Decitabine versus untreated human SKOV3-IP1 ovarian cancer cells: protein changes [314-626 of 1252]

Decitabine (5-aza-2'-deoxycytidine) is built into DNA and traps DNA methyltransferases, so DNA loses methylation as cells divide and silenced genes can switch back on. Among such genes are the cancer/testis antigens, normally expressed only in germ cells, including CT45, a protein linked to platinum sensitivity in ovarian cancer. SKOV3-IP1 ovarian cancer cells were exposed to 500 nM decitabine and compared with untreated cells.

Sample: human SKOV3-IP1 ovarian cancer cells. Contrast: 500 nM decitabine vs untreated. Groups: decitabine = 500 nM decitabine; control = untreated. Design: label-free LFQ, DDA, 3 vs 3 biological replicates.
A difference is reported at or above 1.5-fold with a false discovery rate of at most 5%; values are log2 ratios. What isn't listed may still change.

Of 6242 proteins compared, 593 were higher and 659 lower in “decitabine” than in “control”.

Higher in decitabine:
Symbol	Protein id	Protein	Log2 ratio	Same direction in
MASTL	Q96GX5	Serine/threonine-protein kinase greatwall	+1.5	3/3
GKAP1	Q5VSY0	G kinase-anchoring protein 1	+1.5	3/3
RNF213	Q63HN8	E3 ubiquitin-protein ligase RNF213	+1.5	3/3
MAFF	Q9ULX9	Transcription factor MafF	+1.5	3/3
SP100	P23497	Nuclear autoantigen Sp-100	+1.5	3/3
AFF4	Q9UHB7	AF4/FMR2 family member 4	+1.5	3/3
HSPB8	Q9UJY1	Heat shock protein beta-8	+1.5	3/3
TAP1	Q03518	Antigen peptide transporter 1	+1.5	3/3
HERC6	Q8IVU3	Probable E3 ubiquitin-protein ligase HERC6	+1.5	3/3
KANSL3	Q9P2N6	KAT8 regulatory NSL complex subunit 3	+1.5	3/3
FBXO6	Q9NRD1	F-box only protein 6	+1.4	3/3
TCP11L1	Q9NUJ3	T-complex protein 11-like protein 1	+1.4	3/3
HLA-B	P01889	HLA class I histocompatibility antigen, B alpha chain	+1.4	3/3
GARRE1	O15063	Granule associated Rac and RHOG effector protein 1	+1.4	3/3
SCARB1	Q8WTV0	Scavenger receptor class B member 1	+1.4	3/3
SIRT1	Q96EB6	NAD-dependent protein deacetylase sirtuin-1	+1.4	3/3
CKAP2L	Q8IYA6	Cytoskeleton-associated protein 2-like	+1.4	3/3
MUC1	P15941	Mucin-1	+1.4	3/3
LDLR	P01130	Low-density lipoprotein receptor	+1.4	3/3
PTTG1IP	P53801	Pituitary tumor-transforming gene 1 protein-interacting protein	+1.4	3/3
TBC1D2B	Q9UPU7	TBC1 domain family member 2B	+1.4	3/3
STK38L	Q9Y2H1	Serine/threonine-protein kinase 38-like	+1.4	3/3
MARCKSL1	P49006	MARCKS-related protein	+1.4	3/3
IFI16	Q16666	Gamma-interferon-inducible protein 16	+1.4	3/3
TSC22D4	Q9Y3Q8	TSC22 domain family protein 4	+1.4	3/3
KNSTRN	Q9Y448	Small kinetochore-associated protein	+1.4	3/3
PDLIM1	O00151	PDZ and LIM domain protein 1	+1.4	3/3
EPG5	Q9HCE0	Ectopic P granules protein 5 homolog	+1.4	3/3
CCNL2	Q96S94	Cyclin-L2	+1.4	3/3
HMOX1	P09601	Heme oxygenase 1	+1.4	3/3
TUBA4A	P68366	Tubulin alpha-4A chain	+1.4	3/3
PALM2AKAP2	Q9Y2D5	PALM2-AKAP2 fusion protein	+1.4	3/3
NME7	Q9Y5B8	Nucleoside diphosphate kinase homolog 7	+1.3	3/3
L1RE1	Q9UN81	LINE-1 retrotransposable element ORF1 protein	+1.3	3/3
LIMD2	Q9BT23	LIM domain-containing protein 2	+1.3	3/3
LMO7	Q8WWI1	LIM domain only protein 7	+1.3	3/3
GPATCH11	Q8N954	G patch domain-containing protein 11	+1.3	3/3
MT2A/MT1X/MT1G	P02795	Metallothionein-2	+1.3	3/3
TDRKH	Q9Y2W6	Tudor and KH domain-containing protein	+1.3	3/3
IFIT5	Q13325	Interferon-induced protein with tetratricopeptide repeats 5	+1.3	3/3
SH3RF1	Q7Z6J0	E3 ubiquitin-protein ligase SH3RF1	+1.3	3/3
SUZ12	Q15022	Polycomb protein SUZ12	+1.3	3/3
TGOLN2	O43493	Trans-Golgi network integral membrane protein 2	+1.3	3/3
GLIPR2	Q9H4G4	Golgi-associated plant pathogenesis-related protein 1	+1.3	3/3
ALPP/ALPG	P05187	Alkaline phosphatase, placental type	+1.3	3/3
DNAJB2	P25686	DnaJ homolog subfamily B member 2	+1.3	3/3
ZEB1	P37275	Zinc finger E-box-binding homeobox 1	+1.3	3/3
POLR2M	P0CAP2	DNA-directed RNA polymerase II subunit GRINL1A	+1.3	3/3
TAGLN	Q01995	Transgelin	+1.3	3/3
CDCA3	Q99618	Cell division cycle-associated protein 3	+1.3	3/3
FBLIM1	Q8WUP2	Filamin-binding LIM protein 1	+1.3	3/3
STOM	P27105	Stomatin	+1.3	3/3
PI4K2A	Q9BTU6	Phosphatidylinositol 4-kinase type 2-alpha	+1.2	3/3
ADGRE5	P48960	Adhesion G protein-coupled receptor E5	+1.2	3/3
SHARPIN	Q9H0F6	Sharpin	+1.2	3/3
ANXA8L1	Q5VT79	Annexin A8-like protein 1	+1.2	3/3
TMEM41B	Q5BJD5	Transmembrane protein 41B	+1.2	3/3
AKAP12	Q02952	A-kinase anchor protein 12	+1.2	3/3
CEP55	Q53EZ4	Centrosomal protein of 55 kDa	+1.2	3/3
GON4L	Q3T8J9	GON-4-like protein	+1.2	3/3
CCDC90B	E9PKQ5	Coiled-coil domain containing 90B	+1.2	3/3
CAPRIN2	Q6IMN6	Caprin-2	+1.2	2/2
TRIM21	P19474	E3 ubiquitin-protein ligase TRIM21	+1.2	3/3
KDM6A	O15550	Lysine-specific demethylase 6A	+1.2	3/3
RAB2B	Q8WUD1	Ras-related protein Rab-2B	+1.2	3/3
CCNB1	P14635	G2/mitotic-specific cyclin-B1	+1.2	3/3
PARP14	Q460N5	Protein mono-ADP-ribosyltransferase PARP14	+1.2	3/3
ALDH1A3	P47895	Retinaldehyde dehydrogenase 3	+1.2	3/3
SGMS1	Q86VZ5	Phosphatidylcholine:ceramide cholinephosphotransferase 1	+1.2	3/3
GTSE1	Q9NYZ3	G2 and S phase-expressed protein 1	+1.2	3/3
CTSZ	Q9UBR2	Cathepsin Z	+1.2	3/3
TP53I3	Q53FA7	Quinone oxidoreductase PIG3	+1.2	3/3
PLEK2	Q9NYT0	Pleckstrin-2	+1.2	3/3
SVIL	O95425	Supervillin	+1.2	3/3
IDO1	P14902	Indoleamine 2,3-dioxygenase 1	+1.2	3/3
TK1	P04183	Thymidine kinase, cytosolic	+1.2	3/3
SLC38A2	Q96QD8	Sodium-coupled neutral amino acid symporter 2	+1.2	3/3
PLGRKT	Q9HBL7	Plasminogen receptor (KT)	+1.2	3/3
CD9	P21926	CD9 antigen	+1.2	3/3
SAMD9	Q5K651	Sterile alpha motif domain-containing protein 9	+1.2	3/3
RAB6B	Q9NRW1	Ras-related protein Rab-6B	+1.2	3/3
ITGA5	P08648	Integrin alpha-5	+1.2	3/3
GSTM3	P21266	Glutathione S-transferase Mu 3	+1.2	3/3
DAP	P51397	Death-associated protein 1	+1.2	3/3
GPAT4	Q86UL3	Glycerol-3-phosphate acyltransferase 4	+1.2	3/3
LMCD1	F5GX84		+1.2	3/3
OAS3	Q9Y6K5	2'-5'-oligoadenylate synthase 3	+1.2	3/3
PFKFB2	O60825	6-phosphofructo-2-kinase/fructose-2,6-bisphosphatase 2	+1.2	3/3
CRABP1	P29762	Cellular retinoic acid-binding protein 1	+1.2	3/3
COA7	Q96BR5	Cytochrome c oxidase assembly factor 7	+1.1	3/3
TCIRG1	Q13488	V-type proton ATPase 116 kDa subunit a 3	+1.1	3/3
LAMC2	Q13753	Laminin subunit gamma-2	+1.1	3/3
RICTOR	Q6R327	Rapamycin-insensitive companion of mTOR	+1.1	3/3
UBE2L6	O14933	Ubiquitin/ISG15-conjugating enzyme E2 L6	+1.1	3/3
MAGED1	Q9Y5V3	Melanoma-associated antigen D1	+1.1	3/3
PARP9	Q8IXQ6	Protein mono-ADP-ribosyltransferase PARP9	+1.1	3/3
YIF1A	O95070	Protein YIF1A	+1.1	3/3
TIGAR	Q9NQ88	Fructose-2,6-bisphosphatase TIGAR	+1.1	3/3
GNG5	P63218	Guanine nucleotide-binding protein G(I)/G(S)/G(O) subunit gamma-5	+1.1	3/3
BPTF	Q12830	Nucleosome-remodeling factor subunit BPTF	+1.1	3/3
ARHGAP11A	Q6P4F7	Rho GTPase-activating protein 11A	+1.1	2/2
ZFC3H1	O60293	Zinc finger C3H1 domain-containing protein	+1.1	3/3
ECT2	Q9H8V3	Protein ECT2	+1.1	3/3
SP110	Q9HB58	Sp110 nuclear body protein	+1.1	3/3
SHROOM1	Q2M3G4	Protein Shroom1	+1.1	3/3
CUL4B	Q13620	Cullin-4B	+1.1	3/3
STAT2	P52630	Signal transducer and activator of transcription 2	+1.1	3/3
SREK1IP1	Q8N9Q2	Protein SREK1IP1	+1.1	3/3
ZMYM2	Q9UBW7	Zinc finger MYM-type protein 2	+1.1	3/3
IL18	Q14116	Interleukin-18	+1.1	3/3
CEP170B	Q9Y4F5	Centrosomal protein of 170 kDa protein B	+1.1	3/3
AKAP9	Q99996	A-kinase anchor protein 9	+1.1	3/3
MBOAT7	Q96N66	Membrane-bound acylglycerophosphatidylinositol O-acyltransferase MBOAT7	+1.1	3/3
PITPNA	Q00169	Phosphatidylinositol transfer protein alpha isoform	+1.1	3/3
ATP5IF1	Q9UII2	ATPase inhibitor, mitochondrial	+1.1	3/3
TMEM68	Q96MH6	DGAT1/2-independent enzyme synthesizing storage lipids	+1.1	3/3
ARK2N	Q96B23	Protein ARK2N	+1.1	3/3
SMNDC1	O75940	Survival of motor neuron-related-splicing factor 30	+1.0	3/3
NCBP3	Q53F19	Nuclear cap-binding protein subunit 3	+1.0	3/3
TAP2	Q03519	Antigen peptide transporter 2	+1.0	3/3
RSL24D1	Q9UHA3	Probable ribosome biogenesis protein RLP24	+1.0	3/3
SERPINB8	P50452	Serpin B8	+1.0	3/3
OGFR	Q9NZT2	Opioid growth factor receptor	+1.0	3/3
GOLGA2	Q08379	Golgin subfamily A member 2	+1.0	3/3
NEDD8	F8VSA6	NEDD8 ubiquitin like modifier	+1.0	3/3
SRP19	P09132	Signal recognition particle 19 kDa protein	+1.0	3/3
GBP2	P32456	Guanylate-binding protein 2	+1.0	3/3
ATRX	P46100	Transcriptional regulator ATRX	+1.0	3/3
TMED3	Q9Y3Q3	Transmembrane emp24 domain-containing protein 3	+1.0	3/3
PGM2L1	Q6PCE3	Glucose 1,6-bisphosphate synthase	+1.0	3/3

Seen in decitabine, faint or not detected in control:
Gene	Accession	Protein	Replicates detected
UGCG	Q16739	Ceramide glucosyltransferase	3/3
ZFYVE26	Q68DK2	Zinc finger FYVE domain-containing protein 26	3/3
PBLD	P30039	Phenazine biosynthesis-like domain-containing protein	3/3
RBMXL3	Q8N7X1	RNA-binding motif protein, X-linked-like-3	3/3
NDRG4	Q9ULP0	Protein NDRG4	3/3
ZFYVE1	Q9HBF4	Zinc finger FYVE domain-containing protein 1	3/3
PLXND1	Q9Y4D7	Plexin-D1	3/3
ITFG1	Q8TB96	T-cell immunomodulatory protein	3/3
RNASEL	Q05823	2-5A-dependent ribonuclease	3/3
BCL3	P20749	B-cell lymphoma 3 protein	3/3
NR2C2	P49116	Nuclear receptor subfamily 2 group C member 2	3/3
GFPT2	O94808	Glutamine--fructose-6-phosphate aminotransferase [isomerizing] 2	3/3
TTF1	Q15361	Transcription termination factor 1	3/3
SNX19	Q92543	Sorting nexin-19	3/3
ESCO1	Q5FWF5	N-acetyltransferase ESCO1	3/3
DROSHA	Q9NRR4	Ribonuclease 3	3/3
ASNSD1	Q9NWL6	Asparagine synthetase domain-containing protein 1	3/3
ZNF131	P52739	Zinc finger protein 131	3/3
FBXL6	Q8N531	F-box/LRR-repeat protein 6	3/3
LMBRD2	Q68DH5	G-protein coupled receptor-associated protein LMBRD2	3/3
MIB2	Q96AX9	E3 ubiquitin-protein ligase MIB2	3/3
PXK	Q7Z7A4	PX domain-containing protein kinase-like protein	3/3
TRMT2B	Q96GJ1	tRNA (uracil-5-)-methyltransferase homolog B	3/3
ZKSCAN1	P17029	Zinc finger protein with KRAB and SCAN domains 1	3/3
M1AP	Q8TC57	Meiosis 1 arrest protein	3/3
TSEN54	Q7Z6J9	tRNA-splicing endonuclease subunit Sen54	3/3
DAAM1	Q9Y4D1	Disheveled-associated activator of morphogenesis 1	3/3
TADA2B	Q86TJ2	Transcriptional adapter 2-beta	3/3
COQ8A	Q8NI60	Atypical kinase COQ8A, mitochondrial	3/3
REXO1	Q8N1G1	RNA exonuclease 1 homolog	3/3

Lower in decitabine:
Gene	Accession	Description	Log2 ratio	Same direction in
SELENOH	Q8IZQ5	Selenoprotein H	-1.6	3/3
CAV2	P51636	Caveolin-2	-1.6	3/3
MTG1	Q9BT17	Mitochondrial ribosome-associated GTPase 1	-1.6	2/2
NDFIP1	Q9BT67	NEDD4 family-interacting protein 1	-1.6	3/3
NUBPL	Q8TB37	Iron-sulfur cluster transfer protein NUBPL	-1.5	3/3
RAD51	Q06609	DNA repair protein RAD51 homolog 1	-1.5	3/3
RPS15	P62841	Small ribosomal subunit protein uS19	-1.5	3/3
H4C1	P62805	Histone H4	-1.5	3/3
SLC25A4	P12235	ADP/ATP translocase 1	-1.5	2/2
H2AX	P16104	Histone H2AX	-1.5	3/3
COMT	P21964	Catechol O-methyltransferase	-1.5	3/3
NAGLU	P54802	Alpha-N-acetylglucosaminidase	-1.5	3/3
POLR2C	P19387	DNA-directed RNA polymerase II subunit RPB3	-1.5	3/3
MRPL40	Q9NQ50	Large ribosomal subunit protein mL40	-1.5	3/3
GPX4	P36969	Phospholipid hydroperoxide glutathione peroxidase GPX4	-1.5	3/3
NAP1L1	P55209	Nucleosome assembly protein 1-like 1	-1.5	3/3
AGPAT3	Q9NRZ7	1-acyl-sn-glycerol-3-phosphate acyltransferase gamma	-1.5	3/3
SULT1A4/SULT1A3	P0DMN0	Sulfotransferase 1A4	-1.5	3/3
C2orf69	Q8N8R5	Mitochondrial protein C2orf69	-1.5	3/3
NKIRAS2	Q9NYR9	NF-kappa-B inhibitor-interacting Ras-like protein 2	-1.5	3/3
COPE	O14579	Coatomer subunit epsilon	-1.5	3/3
NOS1	P29475	Nitric oxide synthase 1	-1.5	3/3
CNOT7	Q9UIV1	CCR4-NOT transcription complex subunit 7	-1.5	2/2
VPS36	Q86VN1	Vacuolar protein-sorting-associated protein 36	-1.5	3/3
HGH1	Q9BTY7	Protein HGH1 homolog	-1.4	3/3
ECSIT	Q9BQ95	Evolutionarily conserved signaling intermediate in Toll pathway, mitochondrial	-1.4	3/3
TRIAP1	O43715	TP53-regulated inhibitor of apoptosis 1	-1.4	3/3
RANBP6	O60518	Ran-binding protein 6	-1.4	2/2
MRPL23	Q16540	Large ribosomal subunit protein uL23m	-1.4	3/3
PCBD1	P61457	Pterin-4-alpha-carbinolamine dehydratase	-1.4	3/3
RPLP1	P05386	Large ribosomal subunit protein P1	-1.4	3/3
SPC24	Q8NBT2	Kinetochore protein Spc24	-1.4	3/3
WDR54	Q9H977	WD repeat-containing protein 54	-1.4	3/3
GALNT1	Q10472	Polypeptide N-acetylgalactosaminyltransferase 1	-1.4	3/3
SAR1A	Q9NR31	Small COPII coat GTPase SAR1A	-1.4	3/3
PDXK	O00764	Pyridoxal kinase	-1.4	3/3
PKD1	P98161	Polycystin-1	-1.4	3/3
LCLAT1	Q6UWP7	Lysocardiolipin acyltransferase 1	-1.4	3/3
ARL1	P40616	ADP-ribosylation factor-like protein 1	-1.4	3/3
PIK3R2	O00459	Phosphatidylinositol 3-kinase regulatory subunit beta	-1.4	2/2
UQCRQ	O14949	Cytochrome b-c1 complex subunit 8	-1.4	3/3
XXYLT1	Q8NBI6	Xyloside xylosyltransferase 1	-1.4	2/2
PNPO	Q9NVS9	Pyridoxine-5'-phosphate oxidase	-1.4	3/3
B3GAT3	O94766	Galactosylgalactosylxylosylprotein 3-beta-glucuronosyltransferase 3	-1.4	3/3
NDUFA9	Q16795	NADH dehydrogenase [ubiquinone] 1 alpha subcomplex subunit 9, mitochondrial	-1.4	3/3
BRIX1	Q8TDN6	Ribosome biogenesis protein BRX1 homolog	-1.4	3/3
CKS1B	P61024	Cyclin-dependent kinases regulatory subunit 1	-1.4	3/3
G6PD	P11413	Glucose-6-phosphate 1-dehydrogenase	-1.4	3/3
FADD	Q13158	FAS-associated death domain protein	-1.4	3/3
CDKN1C	P49918	Cyclin-dependent kinase inhibitor 1C	-1.4	2/2
GPAA1	O43292	GPI-anchor transamidase component GPAA1	-1.4	3/3
DNAAF5	Q86Y56	Dynein axonemal assembly factor 5	-1.3	3/3
UGT1A6/UGT1A3/UGT1A8/…	P19224	UDP-glucuronosyltransferase 1A6	-1.3	3/3
SUMF1	Q8NBK3	Formylglycine-generating enzyme	-1.3	3/3
CHML	P26374	Rab proteins geranylgeranyltransferase component A 2	-1.3	3/3
MT-ND5	P03915	NADH-ubiquinone oxidoreductase chain 5	-1.3	3/3
SCO1	O75880	Protein SCO1 homolog, mitochondrial	-1.3	3/3
KANSL1	Q7Z3B3	KAT8 regulatory NSL complex subunit 1	-1.3	3/3
MAPK14	Q16539	Mitogen-activated protein kinase 14	-1.3	3/3
MRPL39	Q9NYK5	Large ribosomal subunit protein mL39	-1.3	3/3
KDM4A	O75164	Lysine-specific demethylase 4A	-1.3	3/3
DPM1	O60762	Dolichol-phosphate mannosyltransferase subunit 1	-1.3	3/3
RPL36	Q9Y3U8	Large ribosomal subunit protein eL36	-1.3	3/3
AGPAT1	Q99943	1-acyl-sn-glycerol-3-phosphate acyltransferase alpha	-1.3	3/3
USF1	P22415	Upstream stimulatory factor 1	-1.3	2/2
ICMT	O60725	Protein-S-isoprenylcysteine O-methyltransferase	-1.3	3/3
SEMA7A	O75326	Semaphorin-7A	-1.3	3/3
GPAT3	Q53EU6	Glycerol-3-phosphate acyltransferase 3	-1.3	3/3
DHX34	Q14147	Probable ATP-dependent RNA helicase DHX34	-1.3	3/3
STK39	Q9UEW8	STE20/SPS1-related proline-alanine-rich protein kinase	-1.3	3/3
ASAH1	Q13510	Acid ceramidase	-1.3	3/3
TNNI3K/FPGT	Q59H18	Serine/threonine-protein kinase TNNI3K	-1.3	3/3
POLG2	Q9UHN1	DNA polymerase subunit gamma-2	-1.3	2/2
SMPD4	Q9NXE4	Sphingomyelin phosphodiesterase 4	-1.3	3/3
GCA	P28676	Grancalcin	-1.3	3/3
MAK16	Q9BXY0	Protein MAK16 homolog	-1.3	3/3
SLC26A2	P50443	Sulfate transporter	-1.3	3/3
PPP1R1B	Q9UD71	Protein phosphatase 1 regulatory subunit 1B	-1.3	3/3
SLC41A3	Q96GZ6	Solute carrier family 41 member 3	-1.3	3/3
SNRPB/SNRPN	P14678	Small nuclear ribonucleoprotein-associated proteins B and B'	-1.3	3/3
GALNT4	Q8N4A0	Polypeptide N-acetylgalactosaminyltransferase 4	-1.3	2/2
MGAT1	P26572	Alpha-1,3-mannosyl-glycoprotein 2-beta-N-acetylglucosaminyltransferase	-1.3	3/3
COQ5	Q5HYK3	2-methoxy-6-polyprenyl-1,4-benzoquinol methylase, mitochondrial	-1.2	3/3
TPD52L1	Q16890	Tumor protein D53	-1.2	3/3
MATR3	A8MXP9	Matrin-3	-1.2	3/3
NFYB	P25208	Nuclear transcription factor Y subunit beta	-1.2	3/3
SLC3A2	P08195	Amino acid transporter heavy chain SLC3A2	-1.2	3/3
ITGB5	P18084	Integrin beta-5	-1.2	3/3
SET	Q01105	Protein SET	-1.2	3/3
MTFMT	Q96DP5	Methionyl-tRNA formyltransferase, mitochondrial	-1.2	3/3
CTH	P32929	Cystathionine gamma-lyase	-1.2	3/3
CHP1	Q99653	Calcineurin B homologous protein 1	-1.2	3/3
GLO1	Q04760	Lactoylglutathione lyase	-1.2	3/3
NXN	Q6DKJ4	Nucleoredoxin	-1.2	3/3
TUBA1B	P68363	Tubulin alpha-1B chain	-1.2	3/3
VPS25	Q9BRG1	Vacuolar protein-sorting-associated protein 25	-1.2	3/3
RPL36AL	Q969Q0	Ribosomal protein eL42-like	-1.2	3/3
PHYH	O14832	Phytanoyl-CoA dioxygenase, peroxisomal	-1.2	3/3
TDP1	Q9NUW8	Tyrosyl-DNA phosphodiesterase 1	-1.2	2/2
TRIM65	Q6PJ69	E3 ubiquitin-protein ligase TRIM65	-1.2	3/3
SMYD3	Q9H7B4	Histone-lysine N-methyltransferase SMYD3	-1.2	2/2
COPS7B	Q9H9Q2	COP9 signalosome complex subunit 7b	-1.2	3/3
PTPRK	Q15262	Receptor-type tyrosine-protein phosphatase kappa	-1.2	3/3
COMMD8	Q9NX08	COMM domain-containing protein 8	-1.2	3/3
UBE2R2	Q712K3	Ubiquitin-conjugating enzyme E2 R2	-1.2	3/3
ELP3	Q9H9T3	Elongator complex protein 3	-1.2	3/3
NDUFA3	O95167	NADH dehydrogenase [ubiquinone] 1 alpha subcomplex subunit 3	-1.2	3/3
PNPLA4	P41247	Patatin-like phospholipase domain-containing protein 4	-1.2	3/3
GLDC	P23378	Glycine dehydrogenase (decarboxylating), mitochondrial	-1.2	3/3
PECR	Q9BY49	Peroxisomal trans-2-enoyl-CoA reductase	-1.2	2/2
VPS26C	O14972	Vacuolar protein sorting-associated protein 26C	-1.2	3/3
TSN	Q15631	Translin	-1.2	3/3
DHX40	Q8IX18	Probable ATP-dependent RNA helicase DHX40	-1.2	3/3
WDR3	Q9UNX4	WD repeat-containing protein 3	-1.2	3/3
CDK19	Q9BWU1	Cyclin-dependent kinase 19	-1.2	3/3
EIF3M	Q7L2H7	Eukaryotic translation initiation factor 3 subunit M	-1.2	3/3
SNRNP40	Q96DI7	U5 small nuclear ribonucleoprotein 40 kDa protein	-1.2	3/3
TRAPPC13	A5PLN9	Trafficking protein particle complex subunit 13	-1.2	3/3
TRA2B	P62995	Transformer-2 protein homolog beta	-1.2	3/3
PTPMT1	Q8WUK0	Phosphatidylglycerophosphatase and protein-tyrosine phosphatase 1	-1.2	3/3
TIMP2	P16035	Metalloproteinase inhibitor 2	-1.2	3/3
CPNE3	O75131	Copine-3	-1.1	3/3
KDM2B	Q8NHM5	Lysine-specific demethylase 2B	-1.1	3/3
MFSD10	Q14728	Major facilitator superfamily domain-containing protein 10	-1.1	3/3
FAM120C	Q9NX05	Constitutive coactivator of PPAR-gamma-like protein 2	-1.1	3/3
GSDME	O60443	Gasdermin-E	-1.1	3/3
ACP1	P24666	Low molecular weight phosphotyrosine protein phosphatase	-1.1	3/3
AXL	P30530	Tyrosine-protein kinase receptor UFO	-1.1	3/3
PHLDA3	Q9Y5J5	Pleckstrin homology-like domain family A member 3	-1.1	3/3
SPRYD7	Q5W111	SPRY domain-containing protein 7	-1.1	3/3

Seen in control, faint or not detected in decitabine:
Symbol	Accession	Protein	Replicates detected
CASP10	Q92851	Caspase-10	3/3
ANKRD16	Q6P6B7	Ankyrin repeat domain-containing protein 16	3/3
STK11	Q15831	Serine/threonine-protein kinase STK11	3/3
REPS2	Q8NFH8	RalBP1-associated Eps domain-containing protein 2	3/3
CENPA	P49450	Histone H3-like centromeric protein A	3/3
TRIM13	O60858	E3 ubiquitin-protein ligase TRIM13	3/3
THAP12	O43422	52 kDa repressor of the inhibitor of the protein kinase	3/3
GLB1L2	Q8IW92	Beta-galactosidase-1-like protein 2	3/3
MT-ND4	P03905	NADH-ubiquinone oxidoreductase chain 4	3/3
LARP1B	Q659C4	La-related protein 1B	3/3
PCNX3	Q9H6A9	Pecanex-like protein 3	3/3
UQCR10	Q9UDW1	Cytochrome b-c1 complex subunit 9	3/3
CDS1	Q92903	Phosphatidate cytidylyltransferase 1	3/3
PHYKPL	Q8IUZ5	5-phosphohydroxy-L-lysine phospho-lyase	3/3
SEMA4C	Q9C0C4	Semaphorin-4C	3/3
PTPN3	P26045	Tyrosine-protein phosphatase non-receptor type 3	3/3
MUL1	Q969V5	Mitochondrial ubiquitin ligase activator of NFKB 1	3/3
DAGLB	Q8NCG7	Diacylglycerol lipase-beta	3/3
CASP9	P55211	Caspase-9	3/3
TBC1D22B	Q9NU19	TBC1 domain family member 22B	3/3
ZBED1	O96006	E3 SUMO-protein ligase ZBED1	3/3
RECQL4	O94761	ATP-dependent DNA helicase Q4	3/3
PKMYT1	Q99640	Membrane-associated tyrosine- and threonine-specific cdc2-inhibitory kinase	3/3